== CTHT_0018840, 40S ribosomal protein S27a-like protein in Chaetomium thermophilum ==

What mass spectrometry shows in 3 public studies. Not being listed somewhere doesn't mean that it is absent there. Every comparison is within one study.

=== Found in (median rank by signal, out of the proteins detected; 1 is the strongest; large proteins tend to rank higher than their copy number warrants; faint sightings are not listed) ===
mycelium; no. 65 of 3700 (1 study)
cultured cells; no. 130 of 5000 (1 study)

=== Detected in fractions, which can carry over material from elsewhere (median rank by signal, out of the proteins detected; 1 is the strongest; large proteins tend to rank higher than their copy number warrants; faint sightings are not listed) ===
cultured cells, high-molecular-weight SEC fractions; no. 140 of 3000 (1 study)